== Mus musculus Krt81 Keratin, type II cuticular Hb1 ==

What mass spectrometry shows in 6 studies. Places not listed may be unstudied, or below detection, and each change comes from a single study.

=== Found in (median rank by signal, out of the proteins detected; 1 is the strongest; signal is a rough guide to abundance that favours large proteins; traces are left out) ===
  skin [#430 of 2600 (3 studies, 110 to 1600)]
  tear fluid [#320 of 1100 (1 study)]
  saliva [#560 of 2700 (1 study)]

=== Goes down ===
  back skin of adult mice | imiquimod with vehicle gel vs vehicle gel only | 58× (n=6)